## Homo sapiens SMARCAL1 – SWI/SNF-related matrix-associated actin-dependent regulator of chromatin subfamily A-like protein 1

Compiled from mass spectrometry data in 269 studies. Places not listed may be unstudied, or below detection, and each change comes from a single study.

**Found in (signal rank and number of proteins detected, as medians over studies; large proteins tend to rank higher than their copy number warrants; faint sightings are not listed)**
- tonsil — rank 320 of 5000 (1 study)
- HMC3 cells — rank 890 of 8200 (1 study)
- D283 Med cells — rank 2100 of 9600 (1 study)
- THP-1 macrophages (Homo sapiens with Vaccinia virus) — rank 2100 of 7200 (1 study)
- TIG-3 cells — rank 2200 of 6700 (1 study)
- fibroblasts (Homo sapiens with human cytomegalovirus) — rank 2300 of 6600 (1 study)
- 1321N1 cells — rank 3000 of 11000 (1 study)
- JJN-3 cells — rank 2800 of 8400 (1 study)
- SNU-423 cells — rank 2500 of 6600 (1 study)
- mammary epithelial and breast cancer cell lines — rank 2000 of 4300 (1 study)
- blastocyst — rank 2500 of 5800 (1 study)
- NCI-H929 cells — rank 3000 of 8500 (1 study)
- MEL202 R625G-DEG cells — rank 2900 of 7900 (1 study)
- HFFF-TERT fibroblasts (Homo sapiens with Human betaherpesvirus 5) — rank 2800 of 7000 (2 studies)
- KM12C cells — rank 2700 of 6800 (1 study)
- fibroblasts (Homo sapiens with Human betaherpesvirus 5) — rank 2800 of 6900 (1 study)
- A2780 cells — rank 2900 of 7300 (1 study)
- MEG-01 cells — rank 3000 of 7400 (1 study)
- SK-MEL-28 cells — rank 3600 of 11000 (1 study)
- TEX cells — rank 2900 of 6800 (1 study)
- fibroblasts (Homo sapiens with Murine respirovirus) — rank 3000 of 7300 (1 study)
- peripheral blood mononuclear cells — rank 2600 of 5500 (2 studies, 1300 to 3900)
- OCI-Ly1 cells — rank 3100 of 7900 (1 study)
- Ishikawa cells — rank 2900 of 6800 (1 study)
- cancer cell lines — rank 3000 of 6900 (2 studies, 2700 to 3300)
- A549 cells (Homo sapiens with Simian adenovirus Y25 with Severe acute respiratory syndrome coronavirus 2) — rank 2900 of 6400 (1 study)
- AMO-1 cells — rank 2600 of 5300 (1 study)
- Hep3B2.1-7 cells — rank 3000 of 6600 (1 study)
- fibroblasts — rank 3100 of 7000 (2 studies, 3000 to 3300)
- A549 cells (Homo sapiens with Influenza A virus) — rank 3500 of 8800 (2 studies, 2800 to 4300)
- CD34+ hematopoietic stem/progenitor cells — rank 3200 of 7000 (1 study)
- RC-K8 cells — rank 3400 of 7800 (1 study)
- SU.86.86 cells — rank 3400 of 7900 (1 study)
- SW620 cells — rank 3200 of 6800 (1 study)
- HEL92.1.7 cells — rank 2900 of 5800 (1 study)
- KM12SM cells — rank 3200 of 6700 (1 study)
- HFFF-TERT fibroblasts — rank 3300 of 6900 (2 studies, 2100 to 4400)
- HFFF-TERT fibroblasts (Homo sapiens with Vaccinia virus) — rank 3300 of 6900 (2 studies, 2100 to 4400)
- iPSC-derived macrophages — rank 3800 of 9100 (1 study)
- HL-60 cells — rank 3000 of 5300 (3 studies, 1300 to 3900)
- NALM-6 cells — rank 3700 of 8100 (1 study)
- T24 cells — rank 3600 of 7700 (2 studies, 2600 to 4600)
- gastric cancer cell lines — rank 3600 of 7500 (1 study)
- MOLM-13 cells — rank 3400 of 6600 (2 studies, 1300 to 5600)
- mobilized peripheral blood CD34+ cells — rank 3900 of 8300 (1 study)
- HFFF2 cells (Homo sapiens with Human betaherpesvirus 5) — rank 3500 of 6800 (1 study)
- colorectal cancer organoids — rank 3400 of 6200 (1 study)
- MDA-MB-468 cells — rank 4100 of 8800 (2 studies, 3700 to 4500)
- Jurkat cells — rank 3800 of 7500 (9 studies, middle half 3300 to 4300)
- Merkel cell carcinoma xenograft tumor (Homo sapiens with Mus musculus) — rank 4500 of 11000 (1 study)
- BT40 cells — rank 3000 of 4600 (1 study)
- U-87 MG cells — rank 3900 of 7900 (2 studies, 3700 to 4200)
- naive T cells — rank 3300 of 5400 (1 study)
- LS180 cells — rank 4700 of 11000 (1 study)
- mesangial cells — rank 3700 of 6800 (1 study)
- VCaP cells — rank 3800 of 7100 (1 study)
- embryoid bodies — rank 3800 of 7200 (1 study)
- T-ALL cells — rank 3900 of 7500 (1 study)
- PANC-1 cells — rank 4000 of 7800 (3 studies, 3700 to 5000)
- A549 cells — rank 4000 of 7900 (9 studies, middle half 3600 to 4600)
- A-498 cells — rank 3900 of 7400 (1 study)
- K029A cells — rank 3700 of 6600 (1 study)
- LNCaP cells — rank 3700 of 6700 (3 studies, 3700 to 4600)
- embryonic stem cells — rank 4300 of 9000 (3 studies, 4000 to 4600)
- SK-N-BE(2) cells — rank 4000 of 7600 (1 study)
- NCI-H660 cells — rank 4500 of 9500 (1 study)
- BLM cells — rank 4000 of 7700 (1 study)
- HEK293T cells — rank 4000 of 7600 (13 studies, middle half 3600 to 4500)
- BT-549 cells — rank 3900 of 7000 (1 study)
- HT-1080 cells — rank 4300 of 8500 (2 studies, 4000 to 4500)
- 1BR3-hTERT cells — rank 4000 of 7400 (1 study)
- induced neurons — rank 4200 of 8100 (2 studies, 2900 to 5400)
- NCI-H2030 cells — rank 4100 of 7900 (1 study)
- SET-2 cells — rank 3600 of 5900 (1 study)
- MM.1S cells — rank 3800 of 6800 (2 studies, 3400 to 4300)
- induced pluripotent stem cells — rank 4100 of 7800 (9 studies, middle half 3500 to 5100)
- NCI-H292 cells — rank 3600 of 6000 (1 study)
- H4 cells — rank 3300 of 5100 (1 study)
- MOLT-4 cells — rank 3700 of 6100 (1 study)
- SNU-C5 cells (Homo sapiens with Escherichia coli) — rank 4500 of 9100 (1 study)
- MCF-7 cells — rank 4100 of 7600 (8 studies, middle half 3700 to 4700)
- tumor — rank 3700 of 6200 (1 study)
- T47D cells — rank 3900 of 6900 (1 study)
- TT cells — rank 4300 of 8100 (1 study)
- peripheral blood leukemia cells — rank 3600 of 5800 (1 study)
- DLD-1 cells — rank 4600 of 9300 (2 studies, 3300 to 5900)
- leukemic stem/progenitor cells — rank 4200 of 7800 (1 study)
- KG-1 cells — rank 3700 of 6000 (1 study)
- OV81.2 cells — rank 4100 of 7200 (1 study)
- melanoma cells — rank 4100 of 7400 (1 study)
- Ewing sarcoma cells — rank 4100 of 7300 (1 study)
- NB4 cells — rank 3700 of 6000 (1 study)
- RS4;11 cells — rank 3700 of 5800 (1 study)
- Panc 10.05 cells — rank 3600 of 5500 (1 study)
- SUM159PT cells — rank 4000 of 6800 (2 studies, 3500 to 4600)
- skin fibroblasts — rank 4000 of 6500 (2 studies, 2700 to 5200)
- SNU-C5 cells — rank 4400 of 8000 (1 study)
- K562 cells — rank 4300 of 7600 (8 studies, middle half 3800 to 4800)
- urothelial cells (Homo sapiens with BK polyomavirus) — rank 4300 of 7500 (1 study)
- HEL cells — rank 3600 of 5500 (1 study)
- memory T cells — rank 3700 of 5500 (1 study)
- mesenchymal stem cells — rank 4100 of 6900 (2 studies, 3900 to 4300)
- HCT116 cells — rank 4300 of 7500 (8 studies, middle half 3800 to 4800)
- RKO cells — rank 4200 of 7300 (3 studies, 3800 to 4300)
- stem cell-derived cerebral organoids — rank 3700 of 5600 (1 study)
- urothelial cells — rank 4300 of 7500 (1 study)
- KG-1a cells — rank 3900 of 6000 (1 study)
- dermal microvascular endothelial cells — rank 4100 of 6700 (2 studies, 3500 to 4700)
- foreskin fibroblasts — rank 4300 of 7200 (1 study)
- MD55A3 cells — rank 4400 of 7700 (1 study)
- HEK293 cells — rank 4600 of 8200 (11 studies, middle half 4000 to 5100)
- RCC4 cells — rank 4000 of 6300 (1 study)
- MIA PaCa-2 cells — rank 4100 of 6500 (2 studies, 3900 to 4300)
- ARPE-19 cells — rank 4600 of 8300 (1 study)
- lentoid bodies — rank 4700 of 8700 (1 study)
- HepG2 cells — rank 4500 of 8000 (10 studies, middle half 4100 to 5200)
- SH-SY5Y cells — rank 4800 of 9000 (6 studies, 4300 to 5100)
- HFFF2 cells — rank 4200 of 6700 (1 study)
- MAST109 cells — rank 4800 of 8700 (1 study)
- MCF7 and T47D cells — rank 4400 of 7400 (1 study)
- hTERT RPE-1 cells — rank 4500 of 7800 (2 studies, 3400 to 5600)
- Mast97 cells — rank 4800 of 8700 (1 study)
- THP-1 cells — rank 3900 of 5900 (5 studies, 1500 to 4600)
- KYSE-270 cells — rank 4600 of 8300 (1 study)
- lymphoma cell lines — rank 4900 of 9100 (1 study)
- VL-17A cells — rank 4000 of 6100 (1 study)
- KCNR cells — rank 4800 of 8700 (1 study)
- cultured breast cell line — rank 4300 of 6900 (1 study)
- MDA-MB-231 cells — rank 5000 of 9300 (5 studies, 4300 to 6400)
- giant cell tumor of bone cells — rank 4400 of 7000 (1 study)
- cancer-associated fibroblasts — rank 4300 of 6700 (2 studies, 3700 to 4900)
- AML cells — rank 3900 of 5700 (3 studies, 3200 to 3900)
- UT-7 cells — rank 4000 of 5900 (1 study)
- EOL-1 cells — rank 4000 of 5900 (1 study)
- Ramos cells — rank 4300 of 6800 (1 study)
- DU145 cells — rank 4100 of 6000 (1 study)
- HaCaT cells (Homo sapiens with Human alphaherpesvirus 1) — rank 4000 of 5800 (1 study)
- PSN1 cells — rank 5000 of 8900 (1 study)
- ME-1 cells — rank 4000 of 5800 (1 study)
- NCI-H1975 cells — rank 4700 of 7900 (1 study)
- MCF10A cells — rank 4600 of 7400 (3 studies, 4200 to 5400)
- cultured cancer cells — rank 4900 of 8300 (1 study)
- iPSC-derived cardiomyocytes — rank 5000 of 8600 (2 studies, 3800 to 6100)
- HAP1 cells — rank 4900 of 8300 (2 studies, 3600 to 6200)
- KM12 cells — rank 4400 of 6700 (1 study)
- GAMG cells — rank 4500 of 7000 (2 studies, 4400 to 4600)
- Calu-3 cells (Homo sapiens with Severe acute respiratory syndrome coronavirus 2) — rank 4700 of 7400 (2 studies, 4200 to 5100)
- kidney tubular epithelial cells — rank 5200 of 9200 (1 study)
- NCI-H1568 cells — rank 4600 of 7200 (1 study)
- HaCaT cells — rank 5000 of 8400 (3 studies, 4000 to 5700)
- WM239A cells — rank 4700 of 7200 (1 study)
- bone marrow mesenchymal stem cells — rank 4600 of 7100 (1 study)
- CD4+ T cells — rank 4900 of 7700 (2 studies)
- renal proximal tubular epithelial cells — rank 4800 of 7500 (1 study)
- OVCAR-8 cells — rank 4500 of 6600 (1 study)
- Flp-In T-REx 293 cells — rank 5100 of 8300 (1 study)
- dermal fibroblasts — rank 4800 of 7500 (2 studies, 3900 to 5700)
- prostate cancer cells — rank 5500 of 9600 (1 study)
- HMy2.C1R cells — rank 4900 of 7700 (1 study)
- renal proximal tubular epithelial cells (Homo sapiens with BK polyomavirus) — rank 4800 of 7500 (1 study)
- trophectoderm-like cells — rank 5200 of 8600 (1 study)
- HFF-1 cells — rank 4700 of 7200 (2 studies, 3600 to 5900)
- OPM-2 cells — rank 5100 of 8100 (1 study)
- LPS141 cells — rank 5100 of 8200 (1 study)
- LM2 cells — rank 4800 of 7400 (1 study)
- PC-3 cells — rank 5100 of 8300 (2 studies, 5000 to 5300)
- HT-29 cells — rank 5500 of 9400 (2 studies, 4700 to 6300)
- U2OS cells — rank 4900 of 7500 (8 studies, middle half 4200 to 5200)
- osteosarcoma cells — rank 4800 of 7100 (1 study)
- QBI-293 cells — rank 4700 of 7000 (1 study)
- HUVEC — rank 5400 of 8900 (2 studies, 5300 to 5400)
- IMR-90 cells — rank 4900 of 7500 (1 study)
- Huh7 cells — rank 5200 of 8200 (5 studies, 4700 to 5600)
- Caco-2 cells — rank 4800 of 7100 (2 studies, 4700 to 4900)
- hESC-derived organoids — rank 4900 of 7200 (1 study)
- HFFF-TERT fibroblasts (Homo sapiens with human cytomegalovirus) — rank 4900 of 7300 (1 study)
- SK-MEL-147 cells — rank 5200 of 8000 (1 study)
- osteoblasts — rank 4900 of 7100 (1 study)
- glioma stem cells — rank 5300 of 8500 (2 studies, 4900 to 5800)
- Caco-2 cells (Homo sapiens with Severe acute respiratory syndrome coronavirus 2) — rank 5000 of 7400 (1 study)
- endothelial colony forming cells — rank 5300 of 8300 (1 study)
- iPSC-derived neuronal cells — rank 5100 of 7600 (1 study)
- 293T cells (Homo sapiens with Severe acute respiratory syndrome coronavirus 2) — rank 5100 of 7600 (1 study)
- iPSC-derived neurons — rank 5300 of 8200 (2 studies, 5100 to 5400)
- Calu-3 cells — rank 5000 of 7400 (1 study)
- SK-MEL-2 cells — rank 5200 of 8000 (1 study)
- 293T cells — rank 5100 of 7600 (1 study)
- LP-1 cells — rank 5300 of 8100 (1 study)
- valve interstitial cells — rank 5200 of 7600 (1 study)
- Huh7 cells (Homo sapiens with Severe acute respiratory syndrome coronavirus 2) — rank 5200 of 7600 (1 study)
- 22Rv1 cells — rank 5100 of 7300 (1 study)
- kidney endothelial cells — rank 5600 of 8500 (1 study)
- A375 cells — rank 5800 of 9000 (1 study)
- aortic endothelial cells — rank 5700 of 8600 (1 study)
- HEK293 Flp-In cells — rank 5600 of 8400 (1 study)
- SW480 cells — rank 5700 of 8500 (3 studies, 2800 to 5900)
- blood outgrowth endothelial cells — rank 5600 of 8300 (1 study)
- colorectal tumor — rank 6200 of 10000 (1 study)
- brain endothelial cells — rank 5800 of 8500 (1 study)
- SW1463 cells — rank 5800 of 8600 (1 study)
- lung endothelial cells — rank 5800 of 8500 (1 study)
- head and neck squamous cell carcinoma tumor — rank 6100 of 9200 (1 study)

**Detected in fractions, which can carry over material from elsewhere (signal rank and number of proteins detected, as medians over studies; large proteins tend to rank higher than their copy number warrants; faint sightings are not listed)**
- glioblastoma cells, mitochondria-associated membranes — rank 1700 of 7500 (1 study)

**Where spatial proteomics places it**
- nucleus — U2OS cells, NCI-H1975 cells, NCI-H2009 cells, Flp-In 293 cells, HEK293 cells, CFBE41o- cells
- nucleosol — MCF7 cells, NCI-H322 cells

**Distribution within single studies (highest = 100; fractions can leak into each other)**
- HCC2157 cells 100, MDA-MB-453 cells 80, HCC1599 cells 72, MDA-MB-468 cells 70, down to HCC1937 cells 40
- HEL92.1.7 cells 100, SET-2 cells 67, RS4;11 cells 58, NB4 cells 57, down to Mono-Mac-6 cells 22
- SU.86.86 cells 100, TT cells 43, KYSE-270 cells 34, COR-L24 cells 9
- BLM cells 100, NCI-H2030 cells 98, Jurkat cells 82, NCI-H1975 cells 71, down to A431 cells 38
- fractions of neural stem cells: nucleus 100, whole 34, cytosol 33

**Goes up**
- TGS1 knockdown vs control shRNA — human acute myeloid leukaemia cells — 1.6-fold (n=3)
- 14 days of differentiation (PBS) vs undifferentiated — human neural stem cells differentiated in culture for 14 days vs human neural stem cells in culture — 1.7-fold (n=3)
- imatinib-resistant ImR vs parental K562, both drug-free — human K562 chronic myeloid leukemia cells and their imatinib-resistant derivative ImR — 1.4-fold (n=4)
- 100 nM crenolanib vs DMSO control — human MOLM-14 acute myeloid leukemia cells — 1.4-fold (n=3)
- ZNF217 knockout vs wild type — human RC-K8 lymphoma cell clones — 1.6-fold (n=4)
- 2-bromopalmitate vs DMSO vehicle — PMA-differentiated human THP-1 macrophages stimulated with LPS and IFNγ for 3 h — 3.2-fold (n=3)

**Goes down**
- 6 Gy irradiation (48 h) vs untreated, in PBRM1 knockout cells — human 1BR3-hTERT immortalized fibroblasts — 1.6-fold (n=2)
- riboflavin-deficient vs 1 µM riboflavin medium, 96 h — human A375 melanoma cells — 1.6-fold (n=5)
- PR8 virus with NS1 F103/M106 infection vs mock — human A549 cells — 1.7-fold (n=6)
- EBV infection (4 days) vs uninfected — primary B cells isolated from human peripheral blood and cultured — 1.3-fold (n=3)
- cortical organoids (IDMA medium) vs undifferentiated iPSCs — 10-week cortical organoids differentiated from human induced pluripotent stem cells vs human induced pluripotent stem cells (UCLiOO017-A-1 line) — quantified only in iPSC (n=3)
- BI03058451 (1 µM, 24 h) vs DMSO — human HEK293 cells — 1.3-fold (n=3)
- MG132 vs DMSO in complete medium — human HEK293T cells — 1.6-fold (n=4)
- MG132 vs DMSO in cysteine-free medium — human HEK293T cells — 2.1-fold (n=4)
- MVA infection with cytosine arabinoside (18 h) vs mock-infected — human HFFF-TERT telomerase-immortalised foreskin fibroblasts — 1.4-fold (n=2)
- DMAG-17 (3 days) vs untreated — proliferative early-passage human IMR90 lung fibroblasts — 2.3-fold (n=3)
- ATG12 knockout vs wild type — day-12 induced neurons derived from human H9 embryonic stem cells — 1.3-fold (n=3)
- day 60 vs day 5 of maturation, wild type — human iPSC-derived cardiomyocytes — 4.2-fold (n=3)
- day 17 of differentiation vs day 0 — human induced pluripotent stem cells differentiated into keratinocytes in culture — 1.5-fold (n=5)
- day 7 of neuronal differentiation vs undifferentiated iPSCs — human KOLF2.1J iPSCs differentiated into neurons in culture — 1.7-fold (n=5)
- day 10 of neuronal differentiation vs undifferentiated iPSCs — human KOLF2.1J iPSCs differentiated into neurons in culture — 2.6-fold (n=5)
- day 14 of neuronal differentiation vs undifferentiated iPSCs — human KOLF2.1J iPSCs differentiated into neurons in culture — 4.7-fold (n=5)
- day 21 of neuronal differentiation vs undifferentiated iPSCs — human KOLF2.1J iPSCs differentiated into neurons in culture — 3.3-fold (n=5)
- day 28 of neuronal differentiation vs undifferentiated iPSCs — human KOLF2.1J iPSCs differentiated into neurons in culture — 5.2-fold (n=5)
- day 3 vs day 0 of doxycycline-induced NGN3 differentiation — human NGN3-inducible iPSC-derived neurons (NGN3m line) differentiated in culture — 1.8-fold (n=3)
- day 5 vs day 0 of doxycycline-induced NGN3 differentiation — human NGN3-inducible iPSC-derived neurons (NGN3m line) differentiated in culture — 1.8-fold (n=3)
- day 11 of differentiation vs day 0 iPSCs — human Ff-I01 iPSCs differentiated into hepatocyte-like cells in 2D culture — 1.4-fold (n=3)
- day 13 of differentiation vs day 0 iPSCs — human Ff-I01 iPSCs differentiated into hepatocyte-like cells in 2D culture — 2-fold (n=3)
- day 17 of differentiation vs day 0 iPSCs — human Ff-I01 iPSCs differentiated into hepatocyte-like cells in 2D culture — 2.4-fold (n=2)
- day 21 of differentiation vs day 0 iPSCs — human Ff-I01 iPSCs differentiated into hepatocyte-like cells in 2D culture — 2.2-fold (n=3)
- chronic BRAF-inhibitor resistant vs parental, both DMSO-treated — human K029A melanoma cells — 1.5-fold (n=3)
- heat shock (0 h recovery) vs mock shock — NP-40-soluble proteins of human K562 cells — 1.6-fold (n=3)
- heat shock (1 h recovery) vs mock shock — NP-40-soluble proteins of human K562 cells — 1.6-fold (n=3)
- heat shock (2 h recovery) vs mock shock — NP-40-soluble proteins of human K562 cells — 1.5-fold (n=3)
- palbociclib (7 days) vs DMSO, in serum-containing medium — human MDA-MB-231 breast cancer cells — 1.4-fold (n=2)
- talazoparib (50 nM, 48 h) vs DMSO — human MEL202 uveal melanoma cells with SF3B1 R625G mutation — 1.6-fold (n=3)
- day 59 duct-like organoids vs day 13 pancreatic progenitors — pancreatic cells differentiated in vitro from human embryonic stem cell line HUES8 — 1.3-fold (n=3)
- day 8 vs day 0 of neuronal induction, 2D culture — human ReNcell neural stem cells differentiated into neurons — 1.4-fold (n=2)
- day 18 vs day 0 of neuronal induction, 2D culture — human ReNcell neural stem cells differentiated into neurons — 1.5-fold (n=2)
- miR-143 mimic vs scrambled control miRNA — primary human retinal endothelial cells — 1.5-fold (n=4)
- 12 h after enzymatic dissociation vs undissociated monolayer — human induced pluripotent stem cell-derived retinal pigment epithelium monolayers — 1.4-fold (n=3)
- 48 h after enzymatic dissociation vs undissociated monolayer — human induced pluripotent stem cell-derived retinal pigment epithelium monolayers — 1.5-fold (n=3)
- day 60 vs day 40 — intact dorsal forebrain-enriched telencephalic organoids grown from human H9 embryonic stem cells — 1.3-fold (n=3)
- temozolomide for 3 days vs untreated — human U251 glioblastoma cells under continuous temozolomide treatment — 1.6-fold (n=5)
- temozolomide for 6 days vs untreated — human U251 glioblastoma cells under continuous temozolomide treatment — 1.7-fold (n=5)
- temozolomide for 10 days vs untreated — human U251 glioblastoma cells under continuous temozolomide treatment — 1.7-fold (n=5)

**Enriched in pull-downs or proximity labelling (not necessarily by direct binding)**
- TCL1A antibody pull-down vs IgG isotype control — immunoprecipitates from human chronic lymphocytic leukemia cells vs immunoprecipitates from human B-cell lysates — quantified only in CLL TCL1A IP (n=3)
- anti-ORF1p pull-down vs mouse IgG pull-down, tumor tissue — pull-downs from colon adenocarcinoma tumor tissue of a patient — quantified only in anti-ORF1p tumor (n=3)
- IQGAP3 promoter region 1 DNA pull-down vs control pull-down — biotinylated DNA pull-downs from nuclear extracts of human glioblastoma stem cells — 44-fold (n=2)
- IQGAP3 promoter region 2 DNA pull-down vs control pull-down — biotinylated DNA pull-downs from nuclear extracts of human glioblastoma stem cells — 37-fold (n=2)
- BioID2-RPA3 pull-down vs parental cells without bait, untreated — streptavidin pull-downs of biotinylated proteins from human HEK293 Flp-In T-REx cells — quantified only in RPA3 untreated (n=3)
- EGFP-MAST1 truncation mast27 pull-down vs EGFP alone — GFP-Trap pull-downs from human HEK293 cells overexpressing EGFP-tagged constructs — 18-fold (n=3)
- EGFP-MAST1 truncation mast116 pull-down vs EGFP alone — GFP-Trap pull-downs from human HEK293 cells overexpressing EGFP-tagged constructs — 33-fold (n=3)
- EGFP-MAST1 truncation mast168 pull-down vs EGFP alone — GFP-Trap pull-downs from human HEK293 cells overexpressing EGFP-tagged constructs — 16-fold (n=3)
- organic solvent extraction of cross-linked nucleic acid-protein complexes vs total cell lysate — human 293T cells — 16-fold (n=3)
- nucleosome pull-down vs empty beads — streptavidin-bead pull-downs from human HEK293T cell lysate — quantified only in nucleosome (n=3)
- chromatosome (unmodified H1.2) pull-down vs empty beads — streptavidin-bead pull-downs from human HEK293T cell lysate — quantified only in chromatosome unmodified (n=3)
- single-stranded DNA oligomer 035 pull-down vs beads only — lysates of interferon-treated, differentiated HBV-replicating HepG2H1.3 cells, pulled down with streptavidin beads — 2.6-fold (n=4)
- double-stranded DNA oligomer 033 pull-down vs beads only — lysates of interferon-treated, differentiated HBV-replicating HepG2H1.3 cells, pulled down with streptavidin beads — 51-fold (n=4)
- AS25 monobody pull-down vs HA4 Y87A control monobody pull-down — streptavidin pull-downs with biotinylated monobodies from human K562 cell lysate — 5-fold (n=3)
- TurboID-TRIM52 pull-down vs TurboID-EGFP pull-down, both untreated — streptavidin pull-downs of biotinylated proteins from human RKO cells expressing TurboID-TRIM52 vs streptavidin pull-downs of biotinylated proteins from human RKO cells expressing TurboID-EGFP — quantified only in TRIM52 untreated (n=3)
- poly(I:C) vs poly(C) — nucleic acid affinity pull-downs from lysates of human THP-1 cells — quantified only in poly(I:C) (n=4)
- TurboID-TAp53β pull-down vs TurboID alone — streptavidin pull-downs from human U2OS Flp-In T-REx cells expressing TurboID fusions, induced with tetracycline for 24 h — 3.3-fold (n=3)
- TurboID-Δ40p53α pull-down vs TurboID alone — streptavidin pull-downs from human U2OS Flp-In T-REx cells expressing TurboID fusions, induced with tetracycline for 24 h — 3.9-fold (n=3)
- RPA70 pull-down vs IgG control — anti-RPA70 immunoprecipitates from FACS-sorted G1-phase human U-2 OS FUCCI cells vs anti-IgG control immunoprecipitates from FACS-sorted G1-phase human U-2 OS FUCCI cells — quantified only in RPA70 IP (n=4)

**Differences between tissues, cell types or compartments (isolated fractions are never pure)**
- nuclear fraction vs cytoplasmic fraction — Homo sapiens HEK293F cells — 3.3-fold higher (n=4)
- nucleus vs whole cell input — human neural stem cells — 2.9-fold higher (n=4)
- nucleus vs cytosol — human neural stem cells — 3-fold higher (n=4)

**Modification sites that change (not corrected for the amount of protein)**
- S112 phosphorylation (Q9NZC9): DYRK1A(WT)-SFB overexpression vs parental — human RPE-1 retinal pigment epithelial cells — 1.7-fold lower (n=4)
- S112 phosphorylation (Q9NZC9): kinase-dead DYRK1A(K188R)-SFB vs wild-type DYRK1A-SFB overexpression — human RPE-1 retinal pigment epithelial cells — 1.5-fold higher (n=4)
- S112 phosphorylation (Q9NZC9): SCF (30 min) vs untreated — human skin-derived mast cells cultured from skin — quantified only in SCF 30 min (n=3)
- S112 phosphorylation (Q9NZC9): SCF (30 min) vs untreated — human skin-derived mast cells cultured from foreskin tissue — quantified only in SCF 30 min (n=3)
- S123 phosphorylation (Q9NZC9): kinase-dead DYRK1A(K188R)-SFB vs wild-type DYRK1A-SFB overexpression — human RPE-1 retinal pigment epithelial cells — 1.4-fold lower (n=4)
- S129 phosphorylation (Q9NZC9): DYRK1A(WT)-SFB overexpression vs parental — human RPE-1 retinal pigment epithelial cells — 1.7-fold lower (n=4)
- S129 phosphorylation (Q9NZC9): kinase-dead DYRK1A(K188R)-SFB vs wild-type DYRK1A-SFB overexpression — human RPE-1 retinal pigment epithelial cells — 1.7-fold higher (n=4)
- S151 phosphorylation (Q9NZC9): 10% serum (10 min) vs untreated — human cardiac myocytes (HCM) in culture — 2.6-fold higher (n=4)
- S151 phosphorylation (Q9NZC9): 10% serum (10 min) vs untreated — human ML-1 cells — 1.9-fold higher (n=4)